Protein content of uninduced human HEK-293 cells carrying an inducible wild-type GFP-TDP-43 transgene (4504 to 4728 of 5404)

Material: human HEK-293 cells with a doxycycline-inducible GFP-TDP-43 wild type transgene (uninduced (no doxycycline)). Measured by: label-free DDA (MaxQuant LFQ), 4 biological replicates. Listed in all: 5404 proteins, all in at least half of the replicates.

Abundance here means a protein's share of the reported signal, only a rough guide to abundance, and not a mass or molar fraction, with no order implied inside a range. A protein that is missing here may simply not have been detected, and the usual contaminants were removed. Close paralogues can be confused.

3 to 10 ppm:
gene name	protein
ABHD11	sn-1-specific diacylglycerol lipase ABHD11
ABR	Active breakpoint cluster region-related protein
ACAP2	Arf-GAP with coiled-coil, ANK repeat and PH domain-containing protein 2
ACTR8	Actin-related protein 8
ACY1	Aminoacylase-1
AGA	N(4)-(beta-N-acetylglucosaminyl)-L-asparaginase
AGTPBP1	Cytosolic carboxypeptidase 1
AHCYL2	Adenosylhomocysteinase 3
AIFM2	Ferroptosis suppressor protein 1
AKAP11	A-kinase anchor protein 11
ALG6	Dolichyl pyrophosphate Man9GlcNAc2 alpha-1,3-glucosyltransferase
ANKRD27	Ankyrin repeat domain-containing protein 27
APTX	Aprataxin
ARAF	Serine/threonine-protein kinase A-Raf
ARHGEF26	Rho guanine nucleotide exchange factor 26
ARL1	ADP-ribosylation factor-like protein 1
ARL2BP	ADP-ribosylation factor-like protein 2-binding protein
ARL6IP5	PRA1 family protein 3
ARSB	Arylsulfatase B
ASPM	Abnormal spindle-like microcephaly-associated protein
ATP2C1	Calcium-transporting ATPase type 2C member 1
ATR	Serine/threonine-protein kinase ATR
AVEN	Cell death regulator Aven
AVL9	Late secretory pathway protein AVL9 homolog
BARD1	BRCA1-associated RING domain protein 1
BCKDHB	2-oxoisovalerate dehydrogenase subunit beta, mitochondrial
BCL11A	BCL11 transcription factor A
BCL7A	B-cell CLL/lymphoma 7 protein family member A
BCS1L	Mitochondrial chaperone BCS1
BPNT2	Golgi-resident adenosine 3',5'-bisphosphate 3'-phosphatase
BRIP1	Fanconi anemia group J protein
CADM4	Cell adhesion molecule 4
CASKIN2	Caskin-2
CCDC186	Coiled-coil domain-containing protein 186
CCDC9	Coiled-coil domain-containing protein 9
CDCA7L	Cell division cycle-associated 7-like protein
CENPB	Major centromere autoantigen B
CIAO2A	Cytosolic iron-sulfur assembly component 2A
CIBAR1	CBY1-interacting BAR domain-containing protein 1
CLK1/CLK4	Dual specificity protein kinase CLK1
CLP1	Polyribonucleotide 5'-hydroxyl-kinase Clp1
CLYBL	Citramalyl-CoA lyase, mitochondrial
CNOT6	CCR4-NOT transcription complex subunit 6
COBLL1	Cordon-bleu protein-like 1
COG6	Conserved oligomeric Golgi complex subunit 6
COLEC12	Collectin-12
CRAT	Carnitine O-acetyltransferase
DAXX	Death domain-associated protein 6
DCTD	Deoxycytidylate deaminase
DENND4A	C-myc promoter-binding protein
DGLUCY	D-glutamate cyclase, mitochondrial
DHX34	Probable ATP-dependent RNA helicase DHX34
DMAC2	Distal membrane-arm assembly complex protein 2
DMD	Dystrophin
DNHD1	Dynein heavy chain domain-containing protein 1
DOP1B	Protein DOP1B
DUSP11	RNA/RNP complex-1-interacting phosphatase
E2F4	Transcription factor E2F4
EAF1/EAF2	ELL-associated factor 1
EIF4E2	Eukaryotic translation initiation factor 4E type 2
ELF1	ETS-related transcription factor Elf-1
ELL	RNA polymerase II elongation factor ELL
EPHA7	Ephrin type-A receptor 7
EPM2AIP1	EPM2A-interacting protein 1
ERCC6	DNA excision repair protein ERCC-6
FAM177A1	Protein FAM177A1
FBXO4	F-box only protein 4
FCF1	rRNA-processing protein FCF1 homolog
FHL2	Four and a half LIM domains protein 2
FIBP	Acidic fibroblast growth factor intracellular-binding protein
FIGNL1	Fidgetin-like protein 1
FIS1	Mitochondrial fission 1 protein
FMNL2	Formin-like protein 2
GARRE1	Granule associated Rac and RHOG effector protein 1
GATA6	Transcription factor GATA-6
GCHFR	GTP cyclohydrolase 1 feedback regulatory protein
GEMIN7	Gem-associated protein 7
GGA2	ADP-ribosylation factor-binding protein GGA2
GGCX	Vitamin K-dependent gamma-carboxylase
GHDC	GH3 domain-containing protein
GJA1	Gap junction alpha-1 protein
GNB1L	Guanine nucleotide-binding protein subunit beta-like protein 1
GPCPD1	Glycerophosphocholine phosphodiesterase GPCPD1
GPR107	Protein GPR107
GTSE1	G2 and S phase-expressed protein 1
HDHD2	Haloacid dehalogenase-like hydrolase domain-containing protein 2
HMGN2	Non-histone chromosomal protein HMG-17
HMOX1	Heme oxygenase 1
HS1BP3	HCLS1-binding protein 3
HYCC1	Hyccin
ING3	Inhibitor of growth protein 3
INTS4	Integrator complex subunit 4
INTS9	Integrator complex subunit 9
IRF3	Interferon regulatory factor 3
ITFG1	T-cell immunomodulatory protein
ITFG2	KICSTOR complex protein ITFG2
ITGA4	Integrin alpha-4
ITPRID2	Protein ITPRID2
ITPRIP	Inositol 1,4,5-trisphosphate receptor-interacting protein
ITSN2	Intersectin-2
JADE3	Protein Jade-3
KDM1B	Lysine-specific histone demethylase 2
KDM6A/UTY	Lysine-specific demethylase 6A
KIDINS220	Kinase D-interacting substrate of 220 kDa
KLHDC4	Kelch domain-containing protein 4
KMT2B	Histone-lysine N-methyltransferase 2B
LDLRAP1	Low density lipoprotein receptor adapter protein 1
LMO7	LIM domain only protein 7
LRRC1	Leucine-rich repeat-containing protein 1
LRRC8A	Volume-regulated anion channel subunit LRRC8A
MAD2L2	Mitotic spindle assembly checkpoint protein MAD2B
MALSU1	Mitochondrial assembly of ribosomal large subunit protein 1
MALT1	Mucosa-associated lymphoid tissue lymphoma translocation protein 1
MASTL	Serine/threonine-protein kinase greatwall
MED19	Mediator of RNA polymerase II transcription subunit 19
METTL15/METTL15P1	12S rRNA N(4)-cytidine methyltransferase METTL15
METTL5	rRNA N(6)-adenosine-methyltransferase METTL5
MICAL3	[F-actin]-monooxygenase MICAL3
MLYCD	Malonyl-CoA decarboxylase, mitochondrial
MOXD1	DBH-like monooxygenase protein 1
MPC2	Mitochondrial pyruvate carrier 2
MRTFA	Myocardin-related transcription factor A
MRTFB	Myocardin-related transcription factor B
MSL1	Male-specific lethal 1 homolog
MTFR1	Mitochondrial fission regulator 1
MTNAP1	Mitochondrial nucleoid-associated protein 1
NAGLU	Alpha-N-acetylglucosaminidase
NDE1	Nuclear distribution protein nudE homolog 1
NME7	Nucleoside diphosphate kinase homolog 7
NT5DC3	5'-nucleotidase domain-containing protein 3
OBI1	ORC ubiquitin ligase 1
ORMDL3	ORM1-like protein 3
OS9	Protein OS-9
P3H4	Endoplasmic reticulum protein SC65
PAX6	Paired box protein Pax-6
PBX1	Pre-B-cell leukemia transcription factor 1
PCGF6	Polycomb group RING finger protein 6
PHF23	PHD finger protein 23
PIGO	GPI ethanolamine phosphate transferase 3, catalytic subunit
PKNOX1	Homeobox protein PKNOX1
PLEKHA5	Pleckstrin homology domain-containing family A member 5
PLEKHF1	Pleckstrin homology domain-containing family F member 1
POLR3H	DNA-directed RNA polymerase III subunit RPC8
PPP3CB	Serine/threonine-protein phosphatase 2B catalytic subunit beta isoform
PPP3R1	Calcineurin subunit B type 1
PRKD2	Serine/threonine-protein kinase D2
PRKG1	cGMP-dependent protein kinase 1
PRR14L	Protein PRR14L
PTGR2	Prostaglandin reductase 2
PTGR3	Prostaglandin reductase 3
PUM2	Pumilio homolog 2
RAB11FIP2	Rab11 family-interacting protein 2
RAB34	Ras-related protein Rab-34
RAB3A	Ras-related protein Rab-3A
RAB3IP	Rab-3A-interacting protein
RALGPS2	Ras-specific guanine nucleotide-releasing factor RalGPS2
RANBP6	Ran-binding protein 6
RAPH1	Ras-associated and pleckstrin homology domains-containing protein 1
RARS2	Probable arginine--tRNA ligase, mitochondrial
RASAL2	Ras GTPase-activating protein nGAP
RB1CC1	RB1-inducible coiled-coil protein 1
RBM45	RNA-binding protein 45
RDH10	Retinol dehydrogenase 10
REEP2	Receptor expression-enhancing protein 2
RLF	Zinc finger protein Rlf
RNF138	E3 ubiquitin-protein ligase RNF138
RNF167	E3 ubiquitin-protein ligase RNF167
RNF31	E3 ubiquitin-protein ligase RNF31
RWDD4	RWD domain-containing protein 4
RXRB/RXRA	Retinoic acid receptor RXR-beta
SCAPER	S phase cyclin A-associated protein in the endoplasmic reticulum
SELENOO	Protein adenylyltransferase SelO, mitochondrial
SERINC1	Serine incorporator 1
SGSH	N-sulphoglucosamine sulphohydrolase
SHKBP1	SH3KBP1-binding protein 1
SKI	Ski oncogene
SLC39A6	Zinc transporter ZIP6
SMAP2	Stromal membrane-associated protein 2
SMG5	Nonsense-mediated mRNA decay factor SMG5
SNRNP48	U11/U12 small nuclear ribonucleoprotein 48 kDa protein
SNX15	Sorting nexin-15
SPAG1	Sperm-associated antigen 1
SPATS2L	SPATS2-like protein
SPRYD4	SPRY domain-containing protein 4
SQLE	Squalene monooxygenase
SREK1IP1	Protein SREK1IP1
STING1	Stimulator of interferon genes protein
TAB2	TGF-beta-activated kinase 1 and MAP3K7-binding protein 2
TADA1	Transcriptional adapter 1
TAF5L	TAF5-like RNA polymerase II p300/CBP-associated factor-associated factor 65 kDa subunit 5L
TAF8	Transcription initiation factor TFIID subunit 8
TAPBP	Tapasin
TAX1BP3	Tax1-binding protein 3
TCEAL4	Transcription elongation factor A protein-like 4
TDRD7	Tudor domain-containing protein 7
TLE5	TLE family member 5
TMED1	Transmembrane emp24 domain-containing protein 1
TMEM30A	Cell cycle control protein 50A
TMEM33	Transmembrane protein 33
TNRC6A	Trinucleotide repeat-containing gene 6A protein
TP53I11	Tumor protein p53-inducible protein 11
TRAPPC12	Trafficking protein particle complex subunit 12
TRAPPC2L	Trafficking protein particle complex subunit 2-like protein
TRIM32	E3 ubiquitin-protein ligase TRIM32
TRIM9	E3 ubiquitin-protein ligase TRIM9
TRPT1	tRNA 2'-phosphotransferase 1
TTF1	Transcription termination factor 1
TUT1	Speckle targeted PIP5K1A-regulated poly(A) polymerase
USE1	Vesicle transport protein USE1
USP33	Ubiquitin carboxyl-terminal hydrolase 33
USP34	Ubiquitin carboxyl-terminal hydrolase 34
UTP23	rRNA-processing protein UTP23 homolog
VIPAS39	Spermatogenesis-defective protein 39 homolog
VPS26B	Vacuolar protein sorting-associated protein 26B
VRK3	Serine/threonine-protein kinase VRK3
WBP4	WW domain-binding protein 4
WDCP	WD repeat and coiled-coil-containing protein
WDFY1	WD repeat and FYVE domain-containing protein 1
WFS1	Wolframin
XPR1	Solute carrier family 53 member 1
ZC3H8	Zinc finger CCCH domain-containing protein 8
ZMIZ2/ZMIZ1	Zinc finger MIZ domain-containing protein 2
ZNF483	Zinc finger protein 483
ZNF592	Zinc finger protein 592
ZZEF1	Zinc finger ZZ-type and EF-hand domain-containing protein 1